ply Pneumolysin, Streptococcus pneumoniae [P0C2J9]

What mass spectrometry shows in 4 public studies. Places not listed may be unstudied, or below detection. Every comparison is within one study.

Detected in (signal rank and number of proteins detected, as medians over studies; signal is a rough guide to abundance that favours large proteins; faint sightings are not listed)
  cultured cells; rank 56 of 1100 (4 studies, 28 to 100)

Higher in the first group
  cultures of Streptococcus pneumoniae strain 180-15; RPMI with glucose vs serum: 2.6x (n=6)
  cultures of Streptococcus pneumoniae strain 180-15; RPMI with galactose vs serum: 2.2x (n=6)
  cultures of Streptococcus pneumoniae strain 180-2; RPMI with galactose vs serum: 2x (n=6)
  cultures of Streptococcus pneumoniae strain 4559; RPMI with glucose vs serum: 2.3x (n=6); this study has 3 more such comparisons

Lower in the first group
  Streptococcus pneumoniae serotype 2 strain D39 cells; SPD_0839 overexpression vs empty plasmid control: 1.6x (n=3)